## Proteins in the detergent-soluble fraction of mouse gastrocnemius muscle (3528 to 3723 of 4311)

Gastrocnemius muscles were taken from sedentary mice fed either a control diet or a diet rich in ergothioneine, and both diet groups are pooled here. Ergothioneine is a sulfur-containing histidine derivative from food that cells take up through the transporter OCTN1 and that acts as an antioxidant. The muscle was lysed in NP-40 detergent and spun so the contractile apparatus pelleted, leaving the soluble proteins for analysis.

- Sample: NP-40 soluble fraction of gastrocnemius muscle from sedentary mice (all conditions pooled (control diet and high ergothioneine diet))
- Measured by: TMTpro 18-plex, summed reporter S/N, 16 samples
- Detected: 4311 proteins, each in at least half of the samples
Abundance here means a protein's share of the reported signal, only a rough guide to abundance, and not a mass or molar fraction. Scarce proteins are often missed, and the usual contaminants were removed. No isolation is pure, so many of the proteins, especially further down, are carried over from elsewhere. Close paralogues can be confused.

- Sel1l – Protein sel-1 homolog 1: 25 ppm, known location: endoplasmic reticulum
- Ctnnd1 – Catenin delta-1: 25 ppm, known location: cell junction and adherens junction
- Asap3 – Arf-GAP with SH3 domain, ANK repeat and PH domain-containing protein 3: 25 ppm, known location: cytoplasm
- Azgp1 – Zinc-alpha-2-glycoprotein: 25 ppm, known location: secreted
- Selenot – Thioredoxin reductase-like selenoprotein T: 25 ppm, known location: endoplasmic reticulum
- Lamtor2 – Ragulator complex protein LAMTOR2: 25 ppm, known location: late endosome membrane and lysosome
- Nudt21 – Cleavage and polyadenylation specificity factor subunit 5: 25 ppm, known location: nucleus and cytoplasm
- Slc25a46 – Mitochondrial outer membrane protein SLC25A46: 25 ppm, known location: mitochondrion
- G6pc3 – Glucose-6-phosphatase 3: 25 ppm, known location: endoplasmic reticulum
- Nars2 – Asparaginyl-tRNA synthetase: 25 ppm, known location: mitochondrion
- Mylpf – Myosin regulatory light chain 2, skeletal muscle isoform: 25 ppm
- Nmrk1 – Nicotinamide riboside kinase 1: 25 ppm
- Tpbgl – Trophoblast glycoprotein-like: 25 ppm, known location: membrane
- Prmt3 – Protein arginine N-methyltransferase 3: 25 ppm, known location: cytoplasm and cytosol
- Stab1 – Stabilin-1: 25 ppm
- Ddx27 – Probable ATP-dependent RNA helicase DDX27: 25 ppm, known location: nucleus and nucleolus
- Ahsa2 – Activator of 90 kDa heat shock protein ATPase homolog 2: 25 ppm
- Mrpl42 – Large ribosomal subunit protein mL42: 25 ppm, known location: mitochondrion
- Nup85 – Nuclear pore complex protein Nup85: 25 ppm, known location: nucleus and nuclear pore complex
- Abcb4 – Phosphatidylcholine translocator ABCB4: 25 ppm, known location: cell membrane and apical cell membrane
- Tmed5 – Transmembrane emp24 domain-containing protein 5: 24 ppm, known location: endoplasmic reticulum and Golgi
- Mical3 – [F-actin]-monooxygenase MICAL3: 24 ppm, known location: cytoplasm and cell cortex
- Nenf – Neudesin: 24 ppm, known location: secreted and extracellular space
- Rps27l – Small ribosomal subunit protein eS27-like: 24 ppm
- Sf3b6 – Splicing factor 3B subunit 6: 24 ppm, known location: nucleus
- Vamp5 – Vesicle-associated membrane protein 5: 24 ppm, known location: cell membrane and endomembrane system
- Tns3 – Tensin-3: 24 ppm, known location: cell junction and focal adhesion
- Thbs2 – Thrombospondin-2: 24 ppm
- Upf2 – Regulator of nonsense transcripts 2: 24 ppm, known location: cytoplasm and perinuclear region
- Qrich1 – Transcriptional regulator QRICH1: 24 ppm, known location: nucleus and cytoplasm
- Dtd1 – D-aminoacyl-tRNA deacylase 1: 24 ppm, known location: nucleus and cytoplasm
- Agfg2 – Arf-GAP domain and FG repeat-containing protein 2: 24 ppm
- Selenow – Selenoprotein W: 24 ppm, known location: cytoplasm
- Dgkz – Diacylglycerol kinase zeta: 24 ppm, known location: nucleus and cytoplasm
- Farp2 – FERM, ARHGEF and pleckstrin domain-containing protein 2: 24 ppm
- Snrpf – Small nuclear ribonucleoprotein F: 24 ppm, known location: cytoplasm and cytosol
- Rpl39 – Large ribosomal subunit protein eL39: 24 ppm, known location: cytoplasm
- Prkdc – DNA-dependent protein kinase catalytic subunit: 24 ppm, known location: nucleus and nucleolus
- Sfxn1 – Sideroflexin-1: 24 ppm, known location: mitochondrion
- Gopc – Golgi-associated PDZ and coiled-coil motif-containing protein: 24 ppm, known location: cytoplasm and Golgi
- Cd55 – Complement decay-accelerating factor, GPI-anchored: 24 ppm, known location: cell membrane
- Ak4 – Adenylate kinase 4, mitochondrial: 24 ppm, known location: mitochondrion
- Nup37 – Nucleoporin Nup37: 24 ppm, known location: chromosome and centromere
- Fah – Fumarylacetoacetase: 24 ppm
- Tmem259 – Membralin: 24 ppm, known location: endoplasmic reticulum
- Pet100 – Protein PET100 homolog, mitochondrial: 24 ppm, known location: membrane and mitochondrion
- Mrpl55 – Large ribosomal subunit protein mL55: 24 ppm, known location: mitochondrion
- Smg1 – Serine/threonine-protein kinase SMG1: 24 ppm, known location: nucleus and cytoplasm
- Clcn7 – H(+)/Cl(-) exchange transporter 7: 24 ppm, known location: lysosome
- Mtmr6 – Phosphatidylinositol-3,5-bisphosphate 3-phosphatase MTMR6: 24 ppm, known location: cytoplasm and endoplasmic reticulum
- Armh3 – Armadillo-like helical domain-containing protein 3: 24 ppm, known location: Golgi and cytoplasm
- Chpt1 – Cholinephosphotransferase 1: 24 ppm, known location: Golgi
- Dhcr7 – 7-dehydrocholesterol reductase: 24 ppm, known location: endoplasmic reticulum
- Tomm20 – Mitochondrial import receptor subunit TOM20 homolog: 23 ppm, known location: mitochondrion
- Smoc2 – SPARC-related modular calcium-binding protein 2: 23 ppm, known location: secreted and extracellular space
- Mrpl58 – Large ribosomal subunit protein mL62: 23 ppm, known location: mitochondrion
- Pus7 – Pseudouridylate synthase 7 homolog: 23 ppm, known location: nucleus
- Tbc1d10b – TBC1 domain family member 10B: 23 ppm, known location: cytoplasm
- Selenoh – Selenoprotein H: 23 ppm
- Bicd2 – Protein bicaudal D homolog 2: 23 ppm, known location: Golgi and cytoplasm
- Tbcc – Tubulin-specific chaperone C: 23 ppm, known location: cytoplasm
- Trappc2l – Trafficking protein particle complex subunit 2-like protein: 23 ppm, known location: cytoplasm and perinuclear region
- Slc38a4 – Sodium-coupled neutral amino acid transporter 4: 23 ppm, known location: cell membrane and cell projection
- Dcaf1 – DDB1- and CUL4-associated factor 1: 23 ppm, known location: cytoplasm and nucleus
- Armc10 – Armadillo repeat-containing protein 10: 23 ppm, known location: endoplasmic reticulum and mitochondrion
- Rps6ka5 – Ribosomal protein S6 kinase alpha-5: 23 ppm, known location: nucleus
- Pepd – Xaa-Pro dipeptidase: 23 ppm
- Ghr – Growth hormone receptor: 23 ppm, known location: cell membrane and secreted
- Orm1 – Alpha-1-acid glycoprotein 1: 23 ppm, known location: secreted
- Stam2 – Signal transducing adapter molecule 2: 23 ppm, known location: cytoplasm and early endosome membrane
- Cpne6 – Copine-6: 23 ppm, known location: cytoplasm and cell membrane
- Ptgs1 – Prostaglandin G/H synthase 1: 23 ppm, known location: microsome membrane and endoplasmic reticulum
- Akt1s1 – Proline-rich AKT1 substrate 1: 23 ppm, known location: cytoplasm and cytosol
- Osbpl8 – Oxysterol-binding protein-related protein 8: 23 ppm, known location: endoplasmic reticulum and nucleus
- Narf – Nuclear prelamin A recognition factor: 23 ppm, known location: nucleus
- Wdr18 – WD repeat-containing protein 18: 23 ppm, known location: nucleus and nucleolus
- Taf15 – TAF15 RNA polymerase II, TATA box binding protein (TBP)-associated factor: 23 ppm
- Gnpnat1 – Glucosamine 6-phosphate N-acetyltransferase: 23 ppm, known location: Golgi and endosome membrane
- Rrn3 – RNA polymerase I-specific transcription initiation factor RRN3: 23 ppm, known location: nucleus and nucleolus
- Stx16 – Syntaxin-16: 23 ppm, known location: Golgi
- Maea – E3 ubiquitin-protein transferase MAEA: 23 ppm, known location: cytoplasm and nucleus
- Ston2 – Stonin-2: 23 ppm, known location: cytoplasm and membrane
- Cdkn1b – Cyclin-dependent kinase inhibitor 1B: 23 ppm, known location: nucleus and cytoplasm
- Rab33b – Ras-related protein Rab-33B: 23 ppm, known location: Golgi and preautophagosomal structure membrane
- Plekhf2 – Pleckstrin homology domain-containing family F member 2: 23 ppm, known location: early endosome membrane and endoplasmic reticulum
- Zbtb16 – Zinc finger and BTB domain-containing 16: 23 ppm
- Hdgfl2 – Hepatoma-derived growth factor-related protein 2: 23 ppm, known location: cytoplasm and nucleus
- Pnkp – Bifunctional polynucleotide phosphatase/kinase: 23 ppm, known location: nucleus
- Ecscr – Endothelial cell-specific chemotaxis regulator: 23 ppm, known location: cell membrane and cytoplasm
- Eral1 – GTPase Era, mitochondrial: 23 ppm, known location: mitochondrion
- Myl6 – Myosin light polypeptide 6: 22 ppm
- Nos3 – Nitric oxide synthase 3: 22 ppm, known location: membrane and caveola
- Zw10 – Centromere/kinetochore protein zw10 homolog: 22 ppm, known location: cytoplasm and endoplasmic reticulum
- Sh2b1 – SH2B adapter protein 1: 22 ppm, known location: cytoplasm and membrane
- Plxnd1 – Plexin-D1: 22 ppm, known location: cell membrane and cell projection
- Tubal3 – Tubulin alpha chain-like 3: 22 ppm, known location: cytoplasm and cytoskeleton
- Rcc1l – RCC1-like G exchanging factor-like protein: 22 ppm, known location: mitochondrion
- Ncbp1 – Nuclear cap-binding protein subunit 1: 22 ppm, known location: nucleus and cytoplasm
- Zcchc8 – Zinc finger CCHC domain-containing protein 8: 22 ppm, known location: nucleus and nucleoplasm
- Thy1 – Thy-1 membrane glycoprotein: 22 ppm, known location: cell membrane
- Slc1a5 – Neutral amino acid transporter B(0): 22 ppm, known location: cell membrane and melanosome
- Prpf4 – U4/U6 small nuclear ribonucleoprotein Prp4: 22 ppm, known location: nucleus
- Mtmr14 – Phosphatidylinositol-3,5-bisphosphate 3-phosphatase MTMR14: 22 ppm, known location: cytoplasm
- Cyp2e1 – Cytochrome P450 2E1: 22 ppm, known location: endoplasmic reticulum and microsome membrane
- Enpp1 – Ectonucleotide pyrophosphatase/phosphodiesterase family member 1: 22 ppm, known location: cell membrane and basolateral cell membrane
- Tmem120a – Transmembrane protein 120A: 22 ppm, known location: cell membrane and nucleus
- Snrpe – Small nuclear ribonucleoprotein E: 22 ppm, known location: cytoplasm and cytosol
- Ca4 – Carbonic anhydrase 4: 22 ppm, known location: cell membrane
- Ap3s1 – AP-3 complex subunit sigma-1: 22 ppm, known location: Golgi and cytoplasmic vesicle membrane
- Nmrk2 – Nicotinamide riboside kinase 2: 22 ppm
- Fbxw11 – F-box/WD repeat-containing protein 11: 22 ppm, known location: cytoplasm and nucleus
- Kank2 – KN motif and ankyrin repeat domain-containing protein 2: 22 ppm, known location: cytoplasm and mitochondrion
- Impact – Protein IMPACT: 22 ppm, known location: cytoplasm
- Myo18b – Myosin XVIIIb: 22 ppm
- Fam98c – Family with sequence similarity 98, member C: 22 ppm
- Thyn1 – Thymocyte nuclear protein 1: 22 ppm, known location: nucleus
- Nmnat1 – Nicotinamide/nicotinic acid mononucleotide adenylyltransferase 1: 22 ppm, known location: nucleus and cytoplasm
- Wbp11 – WW domain-binding protein 11: 22 ppm, known location: nucleus and cytoplasm
- Gm16286 – Predicted gene 16286: 22 ppm
- Pym1 – Partner of Y14 and mago: 22 ppm, known location: cytoplasm and nucleus
- Rmnd5a – E3 ubiquitin-protein ligase RMND5A: 22 ppm, known location: nucleus and nucleoplasm
- Isca1 – Iron-sulfur cluster assembly 1 homolog, mitochondrial: 22 ppm, known location: mitochondrion
- Slc12a4 – Solute carrier family 12 member 4: 22 ppm, known location: cell membrane
- Slc7a6os – Probable RNA polymerase II nuclear localization protein SLC7A6OS: 22 ppm, known location: cytoplasm and nucleus
- Fbxo21 – F-box only protein 21: 22 ppm
- Srp9 – Signal recognition particle 9 kDa protein: 22 ppm, known location: cytoplasm
- Jam2 – Junctional adhesion molecule B: 21 ppm, known location: cell membrane and cell junction
- Rab28 – Ras-related protein Rab-28: 21 ppm, known location: cell membrane and cytoplasm
- Mark2 – Serine/threonine-protein kinase MARK2: 21 ppm, known location: cell membrane and lateral cell membrane
- 0610012G03Rik – RIKEN cDNA 0610012G03 gene: 21 ppm
- Snu13 – NHP2-like protein 1: 21 ppm, known location: nucleus and nucleolus
- Mon1a – Vacuolar fusion protein MON1 homolog A: 21 ppm
- Tnxb – Tenascin XB: 21 ppm
- Brat1 – Integrator complex assembly factor BRAT1: 21 ppm, known location: nucleus and cytoplasm
- Dmxl1 – DmX-like protein 1: 21 ppm
- Iqgap2 – Ras GTPase-activating-like protein IQGAP2: 21 ppm
- Glrx5 – Glutaredoxin-related protein 5, mitochondrial: 21 ppm, known location: mitochondrion
- Snrpb2 – U2 small nuclear ribonucleoprotein B'': 21 ppm, known location: nucleus
- Dock9 – Dedicator of cytokinesis protein 9: 21 ppm, known location: endomembrane system
- Ptprc – Receptor-type tyrosine-protein phosphatase C: 21 ppm, known location: cell membrane and membrane raft
- Flcn – Folliculin: 21 ppm, known location: lysosome and cytoplasm
- Lifr – Leukemia inhibitory factor receptor: 21 ppm, known location: cell membrane and secreted
- Sugp2 – SURP and G-patch domain-containing protein 2: 21 ppm, known location: nucleus
- Bud31 – Protein BUD31 homolog: 21 ppm, known location: nucleus
- Anapc5 – Anaphase-promoting complex subunit 5: 21 ppm, known location: nucleus and cytoplasm
- B3galnt2 – UDP-GalNAc:beta-1,3-N-acetylgalactosaminyltransferase 2: 21 ppm, known location: Golgi and endoplasmic reticulum
- Rbm3 – RNA-binding protein 3: 21 ppm, known location: nucleus and cytoplasm
- Mycbp – c-Myc-binding protein: 21 ppm, known location: cytoplasm and nucleus
- Tbc1d22a – TBC1 domain family member 22A: 21 ppm
- Glrx2 – Glutaredoxin-2, mitochondrial: 21 ppm, known location: mitochondrion and nucleus
- Pik3c3 – Phosphatidylinositol 3-kinase catalytic subunit type 3: 21 ppm, known location: midbody and late endosome
- Gm55359 – Predicted gene, 55359: 21 ppm
- Scpep1 – Retinoid-inducible serine carboxypeptidase: 21 ppm, known location: secreted
- Rab32 – Ras-related protein Rab-32: 21 ppm, known location: mitochondrion and cytoplasmic vesicle
- Ttc19 – Tetratricopeptide repeat protein 19, mitochondrial: 21 ppm, known location: mitochondrion
- Chchd10 – Coiled-coil-helix-coiled-coil-helix domain-containing 10: 21 ppm
- Ass1 – Argininosuccinate synthase: 21 ppm, known location: cytoplasm and cytosol
- Rigi – Antiviral innate immune response receptor RIG-I: 21 ppm, known location: cytoplasm and cell projection
- Tbc1d7 – TBC1 domain family member 7: 21 ppm, known location: lysosome and cytoplasmic vesicle
- Stradb – STE20-related kinase adapter protein beta: 21 ppm, known location: nucleus and cytoplasm
- Ankhd1 – Ankyrin repeat and KH domain-containing 1: 21 ppm
- Cadm3 – Cell adhesion molecule 3: 21 ppm, known location: cell membrane and cell junction
- Lipt1 – Lipoyl amidotransferase LIPT1, mitochondrial: 21 ppm, known location: mitochondrion
- Stx7 – Syntaxin-7: 20 ppm, known location: early endosome membrane
- Prnp – Major prion protein: 20 ppm, known location: cell membrane and Golgi
- Jagn1 – Protein jagunal homolog 1: 20 ppm, known location: endoplasmic reticulum
- Lgals3 – Galectin-3: 20 ppm, known location: cytoplasm and nucleus
- Rdh10 – Retinol dehydrogenase 10: 20 ppm, known location: microsome membrane and endoplasmic reticulum
- Rps6ka2 – Ribosomal protein S6 kinase alpha-2: 20 ppm, known location: nucleus and cytoplasm
- Cux1 – Protein CASP: 20 ppm, known location: Golgi
- Fbl – rRNA 2'-O-methyltransferase fibrillarin: 20 ppm, known location: nucleus and nucleolus
- Ankh – Mineralization regulator ANKH: 20 ppm, known location: cell membrane
- Abr – Active breakpoint cluster region-related protein: 20 ppm, known location: cell projection and dendritic spine
- Anapc1 – Anaphase-promoting complex subunit 1: 20 ppm
- Oscp1 – Protein OSCP1: 20 ppm, known location: basal cell membrane
- Acap2 – Arf-GAP with coiled-coil, ANK repeat and PH domain-containing protein 2: 20 ppm, known location: endosome membrane and cell membrane
- Cnn1 – Calponin-1: 20 ppm
- Rad50 – DNA repair protein RAD50: 20 ppm, known location: nucleus and chromosome
- Oma1 – Metalloendopeptidase OMA1, mitochondrial: 20 ppm, known location: mitochondrion
- Polb – DNA polymerase beta: 20 ppm, known location: nucleus and cytoplasm
- Ddhd2 – Triacylglycerol hydrolase DDHD2: 20 ppm, known location: cytoplasm and cytosol
- Them4 – Acyl-coenzyme A thioesterase THEM4: 20 ppm, known location: cell membrane and cell projection
- Nufip2 – FMR1-interacting protein NUFIP2: 20 ppm, known location: nucleus and cytoplasm
- Ei24 – Etoposide-induced protein 2.4: 20 ppm, known location: nucleus and cytoplasm
- Ctsf – Cathepsin F: 20 ppm, known location: lysosome
- Sema3c – Semaphorin-3C: 20 ppm, known location: secreted
- Epha6 – Ephrin type-A receptor 6: 20 ppm, known location: membrane
- Masp2 – Mannan-binding lectin serine protease 2: 20 ppm, known location: secreted
- Mib1 – E3 ubiquitin-protein ligase MIB1: 20 ppm, known location: cytoplasm and cytoskeleton
- Stx5 – Syntaxin-5: 20 ppm, known location: endoplasmic reticulum and Golgi
- Angel2 – Protein angel homolog 2: 20 ppm
- Manba – Beta-mannosidase: 20 ppm, known location: lysosome
- Dusp12 – Dual specificity protein phosphatase 12: 20 ppm, known location: nucleus and cytoplasm
- Kxd1 – KxDL motif-containing protein 1: 20 ppm
- Rcan1 – Calcipressin-1: 20 ppm
- Tor3a – Torsin-3A: 20 ppm, known location: cytoplasm and endoplasmic reticulum